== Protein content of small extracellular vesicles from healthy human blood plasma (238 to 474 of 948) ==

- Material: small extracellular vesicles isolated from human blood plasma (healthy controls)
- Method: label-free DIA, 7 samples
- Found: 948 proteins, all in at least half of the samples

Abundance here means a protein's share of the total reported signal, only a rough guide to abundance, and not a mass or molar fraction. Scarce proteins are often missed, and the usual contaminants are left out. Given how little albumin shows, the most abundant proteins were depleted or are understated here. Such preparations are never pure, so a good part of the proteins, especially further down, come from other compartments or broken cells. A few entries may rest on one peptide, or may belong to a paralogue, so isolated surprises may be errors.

TAGLN2 (Transgelin-2): 0.028%; GNAZ (Guanine nucleotide-binding protein G(z) subunit alpha): 0.028%, annotated in: membrane; CLCN3 (H(+)/Cl(-) exchange transporter 3): 0.027%, annotated in: early endosome membrane and late endosome membrane; GLRX3 (Glutaredoxin-3): 0.027%, detected in 6 of 7, annotated in: cytoplasm and cytosol; RAB1A (Ras-related protein Rab-1A): 0.027%, annotated in: Golgi and endoplasmic reticulum; ERMAP (Erythroid membrane-associated protein): 0.027%, annotated in: cell membrane and cytoplasm; PLTP (Phospholipid transfer protein): 0.027%, annotated in: secreted and nucleus; PNP (Purine nucleoside phosphorylase): 0.027%, annotated in: cytoplasm; CD82 (CD82 antigen): 0.027%, annotated in: cell membrane and cytoplasmic vesicle; RELN (Reelin): 0.026%, annotated in: secreted and extracellular space.
IGHA2 (Immunoglobulin heavy constant alpha 2): 0.026%, annotated in: secreted and cell membrane; GNA11 (Guanine nucleotide-binding protein subunit alpha-11): 0.026%, annotated in: cell membrane and cytoplasm; PDCD6 (Programmed cell death protein 6): 0.026%, annotated in: endoplasmic reticulum and cytoplasmic vesicle; F13B (Coagulation factor XIII B chain): 0.026%, detected in 5 of 7, annotated in: secreted; TSPAN33 (Tetraspanin-33): 0.026%, annotated in: cell membrane and cell junction; SERPINB1 (Leukocyte elastase inhibitor): 0.026%, annotated in: secreted and cytoplasm; PGLYRP2 (N-acetylmuramoyl-L-alanine amidase): 0.026%, detected in 6 of 7, annotated in: secreted and membrane; RAB5C (Ras-related protein Rab-5C): 0.025%, annotated in: cell membrane and early endosome membrane; ACHE (Acetylcholinesterase): 0.025%, detected in 5 of 7, annotated in: synapse and secreted; ANXA7 (Annexin A7): 0.025%.
PTPRJ (Receptor-type tyrosine-protein phosphatase eta): 0.025%, annotated in: cell membrane and cell projection; SERPINA3 (Alpha-1-antichymotrypsin): 0.025%, annotated in: secreted; APOM (Apolipoprotein M): 0.025%, annotated in: secreted; IGHV3-73 (Immunoglobulin heavy variable 3-73): 0.025%, detected in 5 of 7, annotated in: secreted and cell membrane; TNC (Tenascin): 0.025%, annotated in: secreted and extracellular space; ADAM10 (Disintegrin and metalloproteinase domain-containing protein 10): 0.025%, annotated in: cell membrane and Golgi; ANXA6 (Annexin A6): 0.025%, annotated in: cytoplasm and melanosome; HLA-B (HLA class I histocompatibility antigen, B alpha chain): 0.025%, annotated in: cell membrane and endoplasmic reticulum; MMRN1 (Multimerin-1): 0.024%, annotated in: secreted; YWHAG (14-3-3 protein gamma): 0.024%, annotated in: cytoplasm and cytosol.
ACLY (ATP-citrate synthase): 0.024%, annotated in: cytoplasm and cytosol; ANGPTL6 (Angiopoietin-related protein 6): 0.024%, annotated in: secreted; TALDO1 (Transaldolase): 0.024%, annotated in: nucleus and cytoplasm; MFGE8 (Lactadherin): 0.024%, annotated in: membrane and secreted; IGKV1-39/IGKV1D-39 (Immunoglobulin kappa variable 1-39): 0.024%, annotated in: secreted and cell membrane; LYN (Tyrosine-protein kinase Lyn): 0.024%, annotated in: cell membrane and nucleus; ABI1 (Abl interactor 1): 0.024%, annotated in: cytoplasm and nucleus; GNB1 (Guanine nucleotide-binding protein G(I)/G(S)/G(T) subunit beta-1): 0.024%; ANXA11 (Annexin A11): 0.024%, annotated in: cytoplasm and melanosome; RAB7A (Ras-related protein Rab-7a): 0.023%, annotated in: cytoplasmic vesicle and phagosome membrane.
TPI1 (Triosephosphate isomerase): 0.023%, annotated in: cytoplasm; TXNRD1 (Thioredoxin reductase 1, cytoplasmic): 0.023%, detected in 6 of 7, annotated in: cytoplasm and nucleus; IGLV3-10 (Immunoglobulin lambda variable 3-10): 0.023%, annotated in: secreted and cell membrane; CD34 (Hematopoietic progenitor cell antigen CD34): 0.023%, detected in 5 of 7, annotated in: membrane; RHOC (Rho-related GTP-binding protein RhoC): 0.023%, annotated in: cell membrane and cleavage furrow; ALOX12 (Polyunsaturated fatty acid lipoxygenase ALOX12): 0.022%, annotated in: cytoplasm and cytosol; ARPC2 (Actin-related protein 2/3 complex subunit 2): 0.022%, annotated in: cytoplasm and cytoskeleton; IGHV3-33 (Immunoglobulin heavy variable 3-33): 0.022%, detected in 4 of 7, annotated in: secreted and cell membrane; ABCB6 (ATP-binding cassette sub-family B member 6): 0.022%, annotated in: cell membrane and mitochondrion; F10 (Coagulation factor X): 0.022%, annotated in: secreted.
HBD (Hemoglobin subunit delta): 0.022%; UBE2N (Ubiquitin-conjugating enzyme E2 N): 0.022%, annotated in: nucleus and cytoplasm; GOLGA7 (Golgin subfamily A member 7): 0.022%, annotated in: Golgi; SRC (Proto-oncogene tyrosine-protein kinase Src): 0.022%, annotated in: cell membrane and mitochondrion; CORO1A (Coronin-1A): 0.022%, annotated in: cytoplasm and cytoskeleton; SYTL4 (Synaptotagmin-like protein 4): 0.021%, annotated in: membrane and cell membrane; COL6A2 (Collagen alpha-2(VI) chain): 0.021%, annotated in: secreted and extracellular space; GP9 (Platelet glycoprotein IX): 0.021%, annotated in: membrane; ANXA1 (Annexin A1): 0.021%, annotated in: nucleus and cytoplasm; ICAM3 (Intercellular adhesion molecule 3): 0.021%, annotated in: membrane.
CAPN1 (Calpain-1 catalytic subunit): 0.021%, annotated in: cytoplasm and cell membrane; ARF6 (ADP-ribosylation factor 6): 0.021%, annotated in: cytoplasm and cytosol; IGKV2D-29 (Immunoglobulin kappa variable 2D-29): 0.021%, annotated in: secreted and cell membrane; ABRACL (Costars family protein ABRACL): 0.021%; GYPC (Glycophorin-C): 0.021%, annotated in: cell membrane; SERPINB6 (Serpin B6): 0.021%, annotated in: cytoplasm; RAC2/RAC3/RAC1 (Ras-related C3 botulinum toxin substrate 2): 0.021%, annotated in: cytoplasm; ECE1 (Endothelin-converting enzyme 1): 0.021%, annotated in: cell membrane; COLEC11 (Collectin-11): 0.021%, detected in 6 of 7, annotated in: secreted; BLVRB (Flavin reductase (NADPH)): 0.02%, annotated in: cytoplasm.
GDI1 (Rab GDP dissociation inhibitor alpha): 0.02%, annotated in: cytoplasm and Golgi; ITGAM (Integrin alpha-M): 0.02%, annotated in: cell membrane and membrane raft; PTPN6 (Tyrosine-protein phosphatase non-receptor type 6): 0.02%, annotated in: cytoplasm and nucleus; SERPINF2 (Alpha-2-antiplasmin): 0.02%, annotated in: secreted; CD44 (CD44 antigen): 0.02%, annotated in: cell membrane and cell projection; F5 (Coagulation factor V): 0.02%, annotated in: secreted; LTF (Lactotransferrin): 0.02%, detected in 6 of 7, annotated in: secreted and cytoplasmic granule; AGT (Angiotensinogen): 0.02%, annotated in: secreted; KALRN (Kalirin): 0.02%, detected in 5 of 7, annotated in: cytoplasm and cytoskeleton; GDI2 (Rab GDP dissociation inhibitor beta): 0.02%, annotated in: cytoplasm and membrane.
PSMA7 (Proteasome subunit alpha type-7): 0.02%, annotated in: cytoplasm and nucleus; TGFB1 (Transforming growth factor beta-1 proprotein): 0.019%, annotated in: secreted and extracellular space; ACTR2 (Actin-related protein 2): 0.019%, annotated in: cytoplasm and cytoskeleton; BLMH (Bleomycin hydrolase): 0.019%, annotated in: cytoplasm and cytoplasmic granule; IGLV3-25/IGLV3-27 (Immunoglobulin lambda variable 3-25): 0.019%, detected in 6 of 7, annotated in: secreted and cell membrane; ERBIN (Erbin): 0.019%, annotated in: cell junction and hemidesmosome; C7 (Complement component C7): 0.019%, annotated in: secreted and target cell membrane; PLSCR3 (Phospholipid scramblase 3): 0.019%, annotated in: mitochondrion and nucleus; CALR (Calreticulin): 0.019%, annotated in: endoplasmic reticulum and cytoplasm; H2AC20/H2AC18 (Histone H2A type 2-C): 0.019%, annotated in: nucleus and chromosome.
GPI (Glucose-6-phosphate isomerase): 0.019%, annotated in: cytoplasm and secreted; IGKV2D-24/IGKV2-24 (Probable non-functional immunoglobulin kappa variable 2D-24): 0.019%, annotated in: secreted and cell membrane; GCA (Grancalcin): 0.019%, annotated in: cytoplasm and cytoplasmic granule membrane; CNDP2 (Cytosolic non-specific dipeptidase): 0.018%, detected in 6 of 7, annotated in: cytoplasm; EFEMP1 (EGF-containing fibulin-like extracellular matrix protein 1): 0.018%, detected in 6 of 7, annotated in: secreted and extracellular space; TTYH3 (Protein tweety homolog 3): 0.018%, annotated in: cell membrane; LIMS1 (LIM and senescent cell antigen-like-containing domain protein 1): 0.018%, annotated in: cell junction and focal adhesion; CYFIP1 (Cytoplasmic FMR1-interacting protein 1): 0.018%, annotated in: cytoplasm and perinuclear region; GNAI3 (Guanine nucleotide-binding protein G(i) subunit alpha-3): 0.018%, annotated in: cytoplasm and cell membrane; NCSTN (Nicastrin): 0.018%, detected in 6 of 7, annotated in: membrane and cytoplasmic vesicle membrane.
CCT4 (T-complex protein 1 subunit delta): 0.018%, annotated in: cytoplasm and melanosome; TPP2 (Tripeptidyl-peptidase 2): 0.018%, annotated in: cytoplasm and nucleus; CFH (Complement factor H): 0.018%, annotated in: secreted; FBLN1 (Fibulin-1): 0.018%, annotated in: secreted and extracellular space; BCAM (Basal cell adhesion molecule): 0.018%, annotated in: cell membrane; TPM1 (Tropomyosin alpha-1 chain): 0.017%, annotated in: cytoplasm and cytoskeleton; IST1 (IST1 homolog): 0.017%, annotated in: cytoplasmic vesicle and cytoplasm; SERPING1 (Plasma protease C1 inhibitor): 0.017%, annotated in: secreted; CAMP (Cathelicidin antimicrobial peptide): 0.017%, annotated in: secreted and vesicle; APOC2 (Apolipoprotein C-II): 0.017%, annotated in: secreted.
CALM1/CALM2/CALM3 (Calmodulin-1): 0.017%, annotated in: cytoplasm and cytoskeleton; GNAS (Guanine nucleotide-binding protein G(s) subunit alpha isoforms short): 0.017%, annotated in: cell membrane; WASF2 (Actin-binding protein WASF2): 0.017%, annotated in: cytoplasm and cytoskeleton; COL6A1 (Collagen alpha-1(VI) chain): 0.017%, annotated in: secreted and extracellular space; FLNC (Filamin-C): 0.017%, detected in 5 of 7, annotated in: cytoplasm and membrane; EEF2 (Elongation factor 2): 0.016%, detected in 6 of 7, annotated in: cytoplasm and nucleus; IGHV1-18 (Immunoglobulin heavy variable 1-18): 0.016%, detected in 6 of 7, annotated in: secreted and cell membrane; ATF6B (Cyclic AMP-dependent transcription factor ATF-6 beta): 0.016%, detected in 6 of 7, annotated in: endoplasmic reticulum and nucleus; RAP2C (Ras-related protein Rap-2c): 0.016%, annotated in: cytoplasm and recycling endosome membrane; MVP (Major vault protein): 0.016%, annotated in: cytoplasm and nucleus.
ATP2A2 (Sarcoplasmic/endoplasmic reticulum calcium ATPase 2): 0.016%, annotated in: endoplasmic reticulum and sarcoplasmic reticulum membrane; ARRB1 (Beta-arrestin-1): 0.016%, annotated in: cytoplasm and nucleus; EIF5A (Eukaryotic translation initiation factor 5A-1): 0.016%, annotated in: cytoplasm and nucleus; IGLV2-8 (Immunoglobulin lambda variable 2-8): 0.016%, detected in 6 of 7, annotated in: secreted and cell membrane; SPPL2A (Signal peptide peptidase-like 2A): 0.016%, annotated in: late endosome membrane and lysosome; ANXA2 (Annexin A2): 0.016%, annotated in: secreted and extracellular space; CANX (Calnexin): 0.016%, detected in 5 of 7, annotated in: endoplasmic reticulum and mitochondrion; EIF4A1/EIF4A2 (Eukaryotic initiation factor 4A-I): 0.016%, annotated in: cytoplasm and perinuclear region; IGKV3D-15 (Immunoglobulin kappa variable 3D-15): 0.016%, detected in 6 of 7, annotated in: secreted and cell membrane; YWHAH (14-3-3 protein eta): 0.016%.
ANO6 (Anoctamin-6): 0.016%, annotated in: cell membrane; FCGR3B (Low affinity immunoglobulin gamma Fc region receptor III-B): 0.016%, detected in 4 of 7, annotated in: cell membrane and secreted; RFFL (E3 ubiquitin-protein ligase rififylin): 0.016%, detected in 5 of 7, annotated in: cytoplasm and cytosol; IGHV1-8 (Immunoglobulin heavy variable 1-8): 0.016%, detected in 5 of 7, annotated in: secreted and cell membrane; FLOT1 (Flotillin-1): 0.015%, annotated in: cell membrane and endosome; LMAN2 (Vesicular integral-membrane protein VIP36): 0.015%, detected in 6 of 7, annotated in: endoplasmic reticulum and Golgi; PON1 (Serum paraoxonase/arylesterase 1): 0.015%, annotated in: secreted and extracellular space; WDR1 (WD repeat-containing protein 1): 0.015%, annotated in: cytoplasm and cytoskeleton; YWHAQ (14-3-3 protein theta): 0.015%, annotated in: cytoplasm; ATP6V0A1 (V-type proton ATPase 116 kDa subunit a 1): 0.015%, annotated in: cytoplasmic vesicle and clathrin-coated vesicle membrane.
ZYX (Zyxin): 0.015%, annotated in: cytoplasm and cytoskeleton; PGAM1 (Phosphoglycerate mutase 1): 0.015%; IGHV3-23 (Immunoglobulin heavy variable 3-23): 0.015%, detected in 6 of 7, annotated in: secreted and cell membrane; DTD1 (D-aminoacyl-tRNA deacylase 1): 0.015%, detected in 6 of 7, annotated in: nucleus and cytoplasm; RAB5B (Ras-related protein Rab-5B): 0.015%, annotated in: cell membrane and early endosome membrane; CPN2 (Carboxypeptidase N subunit 2): 0.015%, annotated in: secreted; PYGB (Glycogen phosphorylase, brain form): 0.015%; MDH2 (Malate dehydrogenase, mitochondrial): 0.015%, annotated in: mitochondrion; APOC4 (Apolipoprotein C-IV): 0.015%, detected in 5 of 7, annotated in: secreted; ACSL4 (Long-chain-fatty-acid--CoA ligase 4): 0.015%, detected in 5 of 7, annotated in: mitochondrion and peroxisome.
ACKR1 (Atypical chemokine receptor 1): 0.015%, detected in 5 of 7, annotated in: early endosome and recycling endosome; SLC30A1 (Proton-coupled zinc antiporter SLC30A1): 0.015%, annotated in: cell membrane and basolateral cell membrane; VCP (Transitional endoplasmic reticulum ATPase): 0.015%, annotated in: cytoplasm and cytosol; RPS7 (Small ribosomal subunit protein eS7): 0.014%, annotated in: cytoplasm and cytoskeleton; ALDOC (Fructose-bisphosphate aldolase C): 0.014%, detected in 6 of 7; PSMB2 (Proteasome subunit beta type-2): 0.014%, annotated in: cytoplasm and nucleus; IGLV3-19 (Immunoglobulin lambda variable 3-19): 0.014%, detected in 6 of 7, annotated in: secreted and cell membrane; CCT3 (T-complex protein 1 subunit gamma): 0.014%, annotated in: cytoplasm; UROD (Uroporphyrinogen decarboxylase): 0.014%, detected in 6 of 7, annotated in: cytoplasm and cytosol; TSG101 (Tumor susceptibility gene 101 protein): 0.014%, annotated in: cytoplasm and early endosome membrane.
PTPRC (Receptor-type tyrosine-protein phosphatase C): 0.014%, annotated in: cell membrane and membrane raft; PSMB3 (Proteasome subunit beta type-3): 0.014%, annotated in: cytoplasm and nucleus; RGS19 (Regulator of G-protein signaling 19): 0.014%, detected in 4 of 7, annotated in: membrane; SEPTIN6 (Septin-6): 0.014%, annotated in: cytoplasm and cytoskeleton; F11R (Junctional adhesion molecule A): 0.014%, annotated in: cell junction and tight junction; PGK1 (Phosphoglycerate kinase 1): 0.014%, annotated in: cytoplasm and cytosol; SOD2 (Superoxide dismutase [Mn], mitochondrial): 0.014%, annotated in: mitochondrion; PSMA5 (Proteasome subunit alpha type-5): 0.014%, annotated in: cytoplasm and nucleus; P4HB (Protein disulfide-isomerase): 0.014%, annotated in: endoplasmic reticulum and melanosome; SHBG (Sex hormone-binding globulin): 0.014%, annotated in: secreted.
AP1B1 (AP-1 complex subunit beta-1): 0.014%, annotated in: Golgi and cytoplasmic vesicle; RAB8A (Ras-related protein Rab-8A): 0.014%, annotated in: cell membrane and Golgi; PRKACB (cAMP-dependent protein kinase catalytic subunit beta): 0.014%, annotated in: cytoplasm and cell membrane; RTN3 (Reticulon-3): 0.014%, annotated in: endoplasmic reticulum and Golgi; APOA4 (Apolipoprotein A-IV): 0.014%, annotated in: secreted; IGHV1-46 (Immunoglobulin heavy variable 1-46): 0.014%, annotated in: secreted and cell membrane; CHMP4B (Charged multivesicular body protein 4b): 0.013%, detected in 6 of 7, annotated in: cytoplasm and cytosol; ANXA3 (Annexin A3): 0.013%; ACTN4 (Alpha-actinin-4): 0.013%, annotated in: nucleus and cytoplasm; RTN4 (Reticulon-4): 0.013%, annotated in: endoplasmic reticulum and cell membrane.
SELENOP (Selenoprotein P): 0.013%, detected in 4 of 7, annotated in: secreted; TWF2 (Twinfilin-2): 0.013%, annotated in: cytoplasm and cytoskeleton; ATP1B3 (Sodium/potassium-transporting ATPase subunit beta-3): 0.013%, annotated in: apical cell membrane and basolateral cell membrane; STX11 (Syntaxin-11): 0.013%, annotated in: membrane and Golgi; M6PR (Cation-dependent mannose-6-phosphate receptor): 0.013%, annotated in: lysosome; SMIM1 (Small integral membrane protein 1): 0.013%, detected in 5 of 7, annotated in: cell membrane; UBA1 (Ubiquitin-like modifier-activating enzyme 1): 0.013%, annotated in: cytoplasm and mitochondrion; MDH1 (Malate dehydrogenase, cytoplasmic): 0.013%, annotated in: cytoplasm and cytosol; IGKV3D-20 (Immunoglobulin kappa variable 3D-20): 0.013%, detected in 5 of 7, annotated in: secreted and cell membrane; IGKV1-8/IGKV1-9 (Immunoglobulin kappa variable 1-8): 0.013%, detected in 5 of 7, annotated in: secreted and cell membrane.
PI4K2A (Phosphatidylinositol 4-kinase type 2-alpha): 0.013%, annotated in: Golgi and membrane raft; G6PD (Glucose-6-phosphate 1-dehydrogenase): 0.013%, annotated in: cytoplasm and cytosol; ESAM (Endothelial cell-selective adhesion molecule): 0.013%, annotated in: cell junction and adherens junction; CAT (Catalase): 0.013%, annotated in: peroxisome; CD14 (Monocyte differentiation antigen CD14): 0.013%, detected in 6 of 7, annotated in: cell membrane and secreted; DNM1L (Dynamin-1-like protein): 0.013%, annotated in: cytoplasm and cytosol; CR1 (Complement receptor type 1): 0.013%, annotated in: membrane; INPP5A (Inositol polyphosphate-5-phosphatase A): 0.013%, detected in 6 of 7, annotated in: cell membrane and cell projection; ORM2 (Alpha-1-acid glycoprotein 2): 0.013%, annotated in: secreted; S100A9 (Protein S100-A9): 0.013%, annotated in: secreted and cytoplasm.
LNPEP (Leucyl-cystinyl aminopeptidase): 0.013%, annotated in: cell membrane and secreted; AP2B1 (AP-2 complex subunit beta): 0.013%, annotated in: cell membrane and membrane; ILK (Scaffold protein ILK): 0.012%, annotated in: cell junction and focal adhesion; NPTN (Neuroplastin): 0.012%, annotated in: cell membrane and postsynaptic density; HPX (Hemopexin): 0.012%, annotated in: secreted; LGALSL (Galectin-related protein): 0.012%, detected in 4 of 7; PIP4K2A (Phosphatidylinositol 5-phosphate 4-kinase type-2 alpha): 0.012%, annotated in: cell membrane and nucleus; CAPZA1 (F-actin-capping protein subunit alpha-1): 0.012%, annotated in: cytoplasm and cytoskeleton; NAP1L1 (Nucleosome assembly protein 1-like 1): 0.012%, annotated in: nucleus and melanosome; CD81 (CD81 antigen): 0.012%, annotated in: cell membrane and basolateral cell membrane.
LAMP1 (Lysosome-associated membrane glycoprotein 1): 0.012%, annotated in: lysosome and endosome membrane; ICAM1 (Intercellular adhesion molecule 1): 0.012%, annotated in: membrane; TCP1 (T-complex protein 1 subunit alpha): 0.012%, annotated in: cytoplasm and cytosol; ADAMTS13 (A disintegrin and metalloproteinase with thrombospondin motifs 13): 0.012%, detected in 5 of 7, annotated in: secreted; HPRT1 (Hypoxanthine-guanine phosphoribosyltransferase): 0.012%, annotated in: cytoplasm; GARS1 (Glycine--tRNA ligase): 0.012%, detected in 6 of 7, annotated in: cytoplasm and cell projection; FABP4 (Fatty acid-binding protein, adipocyte): 0.012%, annotated in: cytoplasm and nucleus; ARG1 (Arginase-1): 0.012%, annotated in: cytoplasm and cytoplasmic granule; NCKAP1 (Nck-associated protein 1): 0.012%, annotated in: cell membrane and cell projection; ARRDC1 (Arrestin domain-containing protein 1): 0.012%, annotated in: cell membrane.
MGLL (Monoglyceride lipase): 0.012%, annotated in: cytoplasm and cytosol; APRT (Adenine phosphoribosyltransferase): 0.012%, annotated in: cytoplasm; IGKV1-16 (Immunoglobulin kappa variable 1-16): 0.012%, detected in 6 of 7, annotated in: secreted and cell membrane; TUBA8 (Tubulin alpha-8 chain): 0.011%, annotated in: cytoplasm and cytoskeleton; VNN2 (Pantetheine hydrolase VNN2): 0.011%, annotated in: cell membrane; PLXNA4 (Plexin-A4): 0.011%, annotated in: cell membrane; SNAP23 (Synaptosomal-associated protein 23): 0.011%, annotated in: cell membrane and synapse; TUBA3C/TUBA3D (Tubulin alpha-3C chain): 0.011%, detected in 6 of 7, annotated in: cytoplasm and cytoskeleton; FABP3 (Fatty acid-binding protein, heart): 0.011%, annotated in: cytoplasm; CCT2 (T-complex protein 1 subunit beta): 0.011%, annotated in: cytoplasm.
LRP1 (Prolow-density lipoprotein receptor-related protein 1): 0.011%, annotated in: cell membrane and membrane; VASP (Vasodilator-stimulated phosphoprotein): 0.011%, annotated in: cytoplasm and cytoskeleton; NT5E (5'-nucleotidase): 0.011%, detected in 5 of 7, annotated in: cell membrane; IPO5 (Importin-5): 0.011%, detected in 4 of 7, annotated in: cytoplasm and nucleus; PGM2 (Phosphopentomutase): 0.011%, annotated in: cytoplasm and cytosol; ITGA5 (Integrin alpha-5): 0.011%, annotated in: cell membrane and cell junction; MPP1 (55 kDa erythrocyte membrane protein): 0.011%, annotated in: cell membrane and cell projection.